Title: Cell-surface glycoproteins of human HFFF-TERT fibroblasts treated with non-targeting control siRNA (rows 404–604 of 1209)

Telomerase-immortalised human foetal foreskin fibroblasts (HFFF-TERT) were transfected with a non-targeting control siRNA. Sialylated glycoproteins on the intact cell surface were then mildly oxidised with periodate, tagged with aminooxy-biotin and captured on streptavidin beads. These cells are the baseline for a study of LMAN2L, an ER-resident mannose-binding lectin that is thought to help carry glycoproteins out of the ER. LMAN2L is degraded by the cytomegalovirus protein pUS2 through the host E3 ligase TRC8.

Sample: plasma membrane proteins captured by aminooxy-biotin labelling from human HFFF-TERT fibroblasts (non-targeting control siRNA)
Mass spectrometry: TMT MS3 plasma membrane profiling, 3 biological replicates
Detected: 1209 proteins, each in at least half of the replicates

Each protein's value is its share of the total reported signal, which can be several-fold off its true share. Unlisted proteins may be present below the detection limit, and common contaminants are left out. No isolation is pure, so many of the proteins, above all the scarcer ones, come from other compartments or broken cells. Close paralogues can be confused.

404. CNP (2',3'-cyclic-nucleotide 3'-phosphodiesterase); 0.046%, usual location: membrane and melanosome
405. SDC2 (Syndecan-2); 0.046%, usual location: membrane
406. PCBP2 (Poly(rC)-binding protein 2); 0.045%, usual location: nucleus and cytoplasm
407. ROCK2 (Rho-associated protein kinase 2); 0.045%, usual location: cytoplasm and cell membrane
408. SLC20A1 (Sodium-dependent phosphate transporter 1); 0.045%, usual location: cell membrane
409. M6PR (Cation-dependent mannose-6-phosphate receptor); 0.045%, usual location: lysosome
410. IL10RB (Interleukin-10 receptor subunit beta); 0.045%, usual location: membrane
411. COL14A1 (Collagen alpha-1(XIV) chain); 0.045%, usual location: secreted and extracellular space
412. LGALS3 (Galectin-3); 0.045%, usual location: cytoplasm and nucleus
413. AMIGO2 (Amphoterin-induced protein 2); 0.045%, usual location: cell membrane and nucleus
414. ENPP2 (Autotaxin); 0.045%, usual location: secreted
415. HLA-C (HLA class I histocompatibility antigen, C alpha chain); 0.044%, usual location: cell membrane and endoplasmic reticulum
416. CCT8 (T-complex protein 1 subunit theta); 0.044%, usual location: cytoplasm and cytoskeleton
417. TUBB (Tubulin beta chain); 0.044%, usual location: cytoplasm and cytoskeleton
418. SLC16A1 (Monocarboxylate transporter 1); 0.044%, usual location: cell membrane and basolateral cell membrane
419. BTN3A1 (Butyrophilin subfamily 3 member A1); 0.044%, usual location: cell membrane
420. EPB41L2 (Band 4.1-like protein 2); 0.044%, usual location: cytoplasm and cytoskeleton
421. SLC26A6 (Solute carrier family 26 member 6); 0.043%, usual location: cell membrane and apical cell membrane
422. EFNB1 (Ephrin-B1); 0.043%, usual location: cell membrane and membrane raft
423. PRKCSH (Glucosidase 2 subunit beta); 0.043%, usual location: endoplasmic reticulum
424. MSN (Moesin); 0.043%, usual location: cell membrane and cytoplasm
425. FLNB (Filamin-B); 0.043%, usual location: cytoplasm and cell cortex
426. UCHL1 (Ubiquitin carboxyl-terminal hydrolase isozyme L1); 0.043%, usual location: cytoplasm and endoplasmic reticulum
427. TNFRSF10B (Tumor necrosis factor receptor superfamily member 10B); 0.043%, usual location: membrane
428. PCDHGB1 (Protocadherin gamma-B1); 0.043%, usual location: cell membrane
429. EVI2A (Protein EVI2A); 0.043%, usual location: membrane
430. PRNP (Major prion protein); 0.042%, usual location: cell membrane and Golgi
431. YWHAB (14-3-3 protein beta/alpha); 0.042%, usual location: cytoplasm and melanosome
432. HSPD1 (60 kDa heat shock protein, mitochondrial); 0.042%, usual location: mitochondrion
433. TSPAN14 (Tetraspanin-14); 0.042%, usual location: cell membrane
434. TAOK3 (Serine/threonine-protein kinase TAO3); 0.042%, usual location: cytoplasm and cell membrane
435. KCNMA1 (Calcium-activated potassium channel subunit alpha-1); 0.042%, usual location: cell membrane
436. NID1 (Nidogen-1); 0.042%, usual location: secreted and extracellular space
437. TFPI (Tissue factor pathway inhibitor); 0.042%, usual location: secreted and microsome membrane
438. RBM39 (RNA-binding protein 39); 0.042%, usual location: nucleus
439. TPM3 (Tropomyosin alpha-3 chain); 0.042%, usual location: cytoplasm and cytoskeleton
440. TMEM30A (Cell cycle control protein 50A); 0.042%, usual location: membrane and cell membrane
441. LRRC8C (Volume-regulated anion channel subunit LRRC8C); 0.041%, usual location: cell membrane and endoplasmic reticulum
442. PLPP3 (Phospholipid phosphatase 3); 0.041%, usual location: cell membrane and basolateral cell membrane
443. LUC7L2 (Putative RNA-binding protein Luc7-like 2); 0.041%, usual location: nucleus and nucleoplasm
444. COL12A1 (Collagen alpha-1(XII) chain); 0.041%, usual location: secreted and extracellular space
445. BMPR1A (Bone morphogenetic protein receptor type-1A); 0.041%, usual location: cell membrane and cell surface
446. NEGR1 (Neuronal growth regulator 1); 0.041%, usual location: cell membrane
447. VLDLR (Very low-density lipoprotein receptor); 0.04%, usual location: cell membrane and membrane
448. ADCY3 (Adenylate cyclase type 3); 0.04%, usual location: cell membrane and cytoplasm
449. PFN1 (Profilin-1); 0.04%, usual location: cytoplasm and cytoskeleton
450. MFSD6 (Major facilitator superfamily domain-containing protein 6); 0.04%, usual location: membrane
451. LRPPRC (Leucine-rich PPR motif-containing protein, mitochondrial); 0.04%, usual location: mitochondrion and nucleus
452. KIF5B (Kinesin-1 heavy chain); 0.039%, usual location: cytoplasm and cytoskeleton
453. STT3A (Dolichyl-diphosphooligosaccharide--protein glycosyltransferase subunit STT3A); 0.039%, usual location: endoplasmic reticulum
454. LTBR (Tumor necrosis factor receptor superfamily member 3); 0.039%, usual location: membrane
455. HPCAL1 (Hippocalcin-like protein 1); 0.039%, usual location: membrane
456. RARS1 (Arginine--tRNA ligase, cytoplasmic); 0.039%, usual location: cytoplasm and cytosol
457. HSP90AB1 (Heat shock protein HSP 90-beta); 0.039%, usual location: cytoplasm and melanosome
458. PPP2R1A (Serine/threonine-protein phosphatase 2A 65 kDa regulatory subunit A alpha isoform); 0.039%, usual location: cytoplasm and nucleus
459. KITLG (Kit ligand); 0.039%, usual location: cell membrane and cytoplasm
460. CDC37 (Hsp90 co-chaperone Cdc37); 0.039%, usual location: cytoplasm
461. EIF4G1 (Eukaryotic translation initiation factor 4 gamma 1); 0.038%, usual location: cytoplasm and nucleus
462. SLC38A2 (Sodium-coupled neutral amino acid symporter 2); 0.038%, usual location: cell membrane
463. SND1 (Staphylococcal nuclease domain-containing protein 1); 0.038%, usual location: cytoplasm and nucleus
464. SLC9A6 (Sodium/hydrogen exchanger 6); 0.038%, usual location: endosome membrane and recycling endosome membrane
465. CNN2 (Calponin-2); 0.038%
466. FSCN1 (Fascin); 0.038%, usual location: cytoplasm and cytosol
467. TXNDC5 (Thioredoxin domain-containing protein 5); 0.038%, usual location: endoplasmic reticulum
468. CNNM3 (Metal transporter CNNM3); 0.038%, usual location: cell membrane
469. PDCD6IP (Programmed cell death 6-interacting protein); 0.038%, usual location: cytoplasm and cytosol
470. YWHAH (14-3-3 protein eta); 0.038%
471. SLC6A9 (Sodium- and chloride-dependent glycine transporter 1); 0.037%, usual location: cell membrane
472. HUWE1 (E3 ubiquitin-protein ligase HUWE1); 0.037%, usual location: cytoplasm and nucleus
473. FKBP10 (Peptidyl-prolyl cis-trans isomerase FKBP10); 0.037%, usual location: endoplasmic reticulum
474. TSPAN4 (Tetraspanin-4); 0.037%, usual location: cell membrane
475. PLOD1 (Procollagen-lysine,2-oxoglutarate 5-dioxygenase 1); 0.037%, usual location: rough endoplasmic reticulum membrane
476. G6PD (Glucose-6-phosphate 1-dehydrogenase); 0.037%, usual location: cytoplasm and cytosol
477. TNFRSF10D (Tumor necrosis factor receptor superfamily member 10D); 0.037%, usual location: membrane
478. RAB1A (Ras-related protein Rab-1A); 0.036%, usual location: Golgi and endoplasmic reticulum
479. NCKAP1 (Nck-associated protein 1); 0.036%, usual location: cell membrane and cell projection
480. TEK (Angiopoietin-1 receptor); 0.036%, usual location: cell membrane and cell junction
481. AP2B1 (AP-2 complex subunit beta); 0.036%, usual location: cell membrane and membrane
482. ERBIN (Erbin); 0.036%, usual location: cell junction and hemidesmosome
483. STEAP3 (Metalloreductase STEAP3); 0.036%, usual location: endosome membrane
484. RRAS2 (Ras-related protein R-Ras2); 0.036%, usual location: cell membrane and Golgi
485. PRDX1 (Peroxiredoxin-1); 0.036%, usual location: cytoplasm and melanosome
486. ACVR1 (Activin receptor type-1); 0.036%, usual location: membrane
487. DPYSL3 (Dihydropyrimidinase-related protein 3); 0.036%, usual location: cytoplasm and cell projection
488. FSTL1 (Follistatin-related protein 1); 0.036%, usual location: secreted
489. SDC3 (Syndecan-3); 0.036%, usual location: cell membrane
490. PGK1 (Phosphoglycerate kinase 1); 0.036%, usual location: cytoplasm and cytosol
491. LRRN4CL (LRRN4 C-terminal-like protein); 0.035%, usual location: membrane
492. TUFM (Elongation factor Tu, mitochondrial); 0.035%, usual location: mitochondrion
493. EHD2 (EH domain-containing protein 2); 0.035%, usual location: cell membrane and membrane
494. DDX46 (Probable ATP-dependent RNA helicase DDX46); 0.035%, usual location: nucleus and cajal body
495. STAT1 (Signal transducer and activator of transcription 1-alpha/beta); 0.035%, usual location: cytoplasm and nucleus
496. RAB35 (Ras-related protein Rab-35); 0.034%, usual location: cell membrane and membrane
497. LRIG3 (Leucine-rich repeats and immunoglobulin-like domains protein 3); 0.034%, usual location: cell membrane and cytoplasmic vesicle membrane
498. TENM4 (Teneurin-4); 0.034%, usual location: cell membrane and cell projection
499. PLOD2 (Procollagen-lysine,2-oxoglutarate 5-dioxygenase 2); 0.034%, usual location: rough endoplasmic reticulum membrane
500. SNAP23 (Synaptosomal-associated protein 23); 0.034%, usual location: cell membrane and synapse
501. LARS1 (Leucine--tRNA ligase, cytoplasmic); 0.034%, usual location: cytoplasm
502. SEMA6D (Semaphorin-6D); 0.034%, usual location: cell membrane and cytoplasm
503. NCAPD2 (Condensin complex subunit 1); 0.034%, usual location: nucleus and cytoplasm
504. CD320 (CD320 antigen); 0.034%, usual location: cell membrane
505. CELSR3 (Cadherin EGF LAG seven-pass G-type receptor 3); 0.033%, usual location: cell membrane
506. PRDX6 (Peroxiredoxin-6); 0.033%, usual location: cytoplasm and lysosome
507. ACTN4 (Alpha-actinin-4); 0.033%, usual location: nucleus and cytoplasm
508. SLC43A3 (Equilibrative nucleobase transporter 1); 0.033%, usual location: basolateral cell membrane
509. CALU (Calumenin); 0.033%, usual location: endoplasmic reticulum and Golgi
510. NPEPPS (Puromycin-sensitive aminopeptidase); 0.033%, usual location: cytoplasm and cytosol
511. RAB5C (Ras-related protein Rab-5C); 0.033%, usual location: cell membrane and early endosome membrane
512. EIF5A (Eukaryotic translation initiation factor 5A-1); 0.033%, usual location: cytoplasm and nucleus
513. EFNB2 (Ephrin-B2); 0.033%, usual location: cell membrane and cell junction
514. IL15RA (Interleukin-15 receptor subunit alpha); 0.033%, usual location: membrane and nucleus
515. VDAC2 (Non-selective voltage-gated ion channel VDAC2); 0.033%, usual location: mitochondrion and membrane
516. ZYX (Zyxin); 0.032%, usual location: cytoplasm and cytoskeleton
517. S1PR3 (Sphingosine 1-phosphate receptor 3); 0.032%, usual location: cell membrane
518. ANXA1 (Annexin A1); 0.032%, usual location: nucleus and cytoplasm
519. CKAP4 (Cytoskeleton-associated protein 4); 0.032%, usual location: endoplasmic reticulum and cell membrane
520. ADAM15 (Disintegrin and metalloproteinase domain-containing protein 15); 0.032%, usual location: endomembrane system and cell junction
521. ADCY6 (Adenylate cyclase type 6); 0.032%, usual location: cell membrane and cell projection
522. RNH1 (Ribonuclease inhibitor); 0.032%, usual location: cytoplasm and nucleus
523. CCT3 (T-complex protein 1 subunit gamma); 0.031%, usual location: cytoplasm
524. TXN (Thioredoxin); 0.031%, usual location: nucleus and cytoplasm
525. NTM (Neurotrimin); 0.031%, usual location: cell membrane
526. PDIA4 (Protein disulfide-isomerase A4); 0.031%, usual location: endoplasmic reticulum and melanosome
527. P4HA1 (Prolyl 4-hydroxylase subunit alpha-1); 0.031%, usual location: endoplasmic reticulum
528. SCARB2 (Lysosome membrane protein 2); 0.031%, usual location: lysosome
529. ADCY7 (Adenylate cyclase type 7); 0.031%, usual location: membrane
530. OLFML2A (Olfactomedin-like protein 2A); 0.03%, usual location: secreted
531. EHD4 (EH domain-containing protein 4); 0.03%, usual location: early endosome membrane and recycling endosome membrane
532. USP9X (Ubiquitin carboxyl-terminal hydrolase 9X); 0.03%, usual location: cytoplasm and cytosol
533. IARS1 (Isoleucine--tRNA ligase, cytoplasmic); 0.03%, usual location: cytoplasm and cytosol
534. EVI2B (Protein EVI2B); 0.03%, usual location: membrane
535. IPO9 (Importin-9); 0.03%, usual location: cytoplasm and nucleus
536. PALS2 (Protein PALS2); 0.03%, usual location: membrane
537. SLC2A10 (Solute carrier family 2, facilitated glucose transporter member 10); 0.03%, usual location: endomembrane system and cytoplasm
538. CTTN (Src substrate cortactin); 0.03%, usual location: cytoplasm and cytoskeleton
539. RAP1BL (Ras-related protein Rap-1b-like protein); 0.03%, usual location: cell membrane and cytoplasm
540. AARS1 (Alanine--tRNA ligase, cytoplasmic); 0.03%, usual location: cytoplasm and nucleus
541. IL13RA1 (Interleukin-13 receptor subunit alpha-1); 0.03%, usual location: membrane
542. CLDN11 (Claudin-11); 0.03%, usual location: cell junction and tight junction
543. KIRREL3 (Kin of IRRE-like protein 3); 0.03%, usual location: cell membrane and secreted
544. PFN2 (Profilin-2); 0.03%, usual location: cytoplasm and cytoskeleton
545. CA12 (Carbonic anhydrase 12); 0.03%, usual location: membrane and cell membrane
546. CLIC1 (Chloride intracellular channel protein 1); 0.03%, usual location: nucleus and cytoplasm
547. ALDH1L2 (Mitochondrial 10-formyltetrahydrofolate dehydrogenase); 0.03%, usual location: mitochondrion
548. NECTIN1 (Nectin-1); 0.029%, usual location: cell membrane and cell junction
549. LRP8 (Low-density lipoprotein receptor-related protein 8); 0.029%, usual location: cell membrane and secreted
550. LRRC8A (Volume-regulated anion channel subunit LRRC8A); 0.029%, usual location: cell membrane and lysosome
551. ACSL3 (Fatty acid CoA ligase Acsl3); 0.029%, usual location: mitochondrion and peroxisome
552. HFE (Hereditary hemochromatosis protein); 0.029%, usual location: cell membrane
553. PLXNC1 (Plexin-C1); 0.029%, usual location: membrane
554. ERO1A (ERO1-like protein alpha); 0.029%, usual location: endoplasmic reticulum and Golgi
555. CAPZB (F-actin-capping protein subunit beta); 0.029%, usual location: cytoplasm and cytoskeleton
556. ATP7A (Copper-transporting ATPase 1); 0.028%, usual location: Golgi and cell membrane
557. PSME1 (Proteasome activator complex subunit 1); 0.028%
558. NPM1 (Nucleophosmin); 0.028%, usual location: nucleus and nucleolus
559. RNF149 (E3 ubiquitin-protein ligase RNF149); 0.028%, usual location: membrane
560. MEGF9 (Multiple epidermal growth factor-like domains protein 9); 0.028%, usual location: membrane
561. ORAI3 (Protein orai-3); 0.028%, usual location: cell membrane
562. PDCD1LG2 (Programmed cell death 1 ligand 2); 0.028%, usual location: secreted and endomembrane system
563. FBN2 (Fibrillin-2); 0.027%, usual location: secreted and extracellular space
564. FLRT3 (Leucine-rich repeat transmembrane protein FLRT3); 0.027%, usual location: cell membrane and presynaptic cell membrane
565. LDHA (L-lactate dehydrogenase A chain); 0.027%, usual location: cytoplasm
566. PLAUR (Urokinase plasminogen activator surface receptor); 0.027%, usual location: cell membrane and cell projection
567. FLRT2 (Leucine-rich repeat transmembrane protein FLRT2); 0.027%, usual location: cell membrane and endoplasmic reticulum
568. RPS5 (Small ribosomal subunit protein uS7); 0.027%, usual location: cytoplasm and nucleus
569. CCT6A (T-complex protein 1 subunit zeta); 0.027%, usual location: cytoplasm
570. ESYT1 (Extended synaptotagmin-1); 0.027%, usual location: endoplasmic reticulum and cell membrane
571. UGGT1 (UDP-glucose:glycoprotein glucosyltransferase 1); 0.027%, usual location: endoplasmic reticulum
572. SEMA4B (Semaphorin-4B); 0.026%, usual location: membrane
573. FAM171B (Protein FAM171B); 0.026%, usual location: cytoplasmic granule and membrane
574. TUBA1C (Tubulin alpha-1C chain); 0.026%, usual location: cytoplasm and cytoskeleton
575. HSPA4 (Heat shock 70 kDa protein 4); 0.026%, usual location: cytoplasm
576. PCDHB14 (Protocadherin beta-14); 0.026%, usual location: cell membrane
577. ADAMTS1 (A disintegrin and metalloproteinase with thrombospondin motifs 1); 0.026%, usual location: secreted and extracellular space
578. CDC42BPB (Serine/threonine-protein kinase MRCK beta); 0.026%, usual location: cytoplasm and cell membrane
579. ARGLU1 (Arginine and glutamate-rich protein 1); 0.026%, usual location: nucleus and chromosome
580. CLU (Clusterin); 0.026%, usual location: secreted and cytoplasm
581. RELL1 (RELT-like protein 1); 0.026%, usual location: cell membrane
582. IL27RA (Interleukin-27 receptor subunit alpha); 0.025%, usual location: membrane
583. JUP (Junction plakoglobin); 0.025%, usual location: cell junction and adherens junction
584. SEPTIN9 (Septin-9); 0.025%, usual location: cytoplasm and cytoskeleton
585. IFNGR1 (Interferon gamma receptor 1); 0.025%, usual location: cell membrane
586. SLC29A1 (Equilibrative nucleoside transporter 1); 0.025%, usual location: basolateral cell membrane and apical cell membrane
587. SLC20A2 (Sodium-dependent phosphate transporter 2); 0.025%, usual location: cell membrane and apical cell membrane
588. CPZ (Carboxypeptidase Z); 0.025%, usual location: secreted and extracellular space
589. CACHD1 (VWFA and cache domain-containing protein 1); 0.025%, usual location: membrane
590. LRRC59 (Leucine-rich repeat-containing protein 59); 0.025%, usual location: microsome membrane and endoplasmic reticulum
591. PFKL (ATP-dependent 6-phosphofructokinase, liver type); 0.025%, usual location: cytoplasm
592. CNNM4 (Metal transporter CNNM4); 0.025%, usual location: cell membrane
593. ANGPTL2 (Angiopoietin-related protein 2); 0.025%, usual location: secreted
594. S100A4 (Protein S100-A4); 0.025%, usual location: secreted and nucleus
595. EIF5 (Eukaryotic translation initiation factor 5); 0.025%, usual location: cytoplasm
596. RASA3 (Ras GTPase-activating protein 3); 0.025%, usual location: cell membrane
597. MMP15 (Matrix metalloproteinase-15); 0.024%, usual location: membrane
598. AP2M1 (AP-2 complex subunit mu); 0.024%, usual location: cell membrane and membrane
599. F2R (Proteinase-activated receptor 1); 0.024%, usual location: cell membrane
600. MYLK (Myosin light chain kinase, smooth muscle); 0.024%, usual location: cytoplasm and cell projection
601. NAA15 (N-alpha-acetyltransferase 15, NatA auxiliary subunit); 0.024%, usual location: cytoplasm and nucleus
602. PGAP6 (Post-GPI attachment to proteins factor 6); 0.024%, usual location: cell membrane and lysosome
603. CSRP1 (Cysteine and glycine-rich protein 1); 0.024%, usual location: nucleus
604. CPNE1 (Copine-1); 0.024%, usual location: nucleus and cytoplasm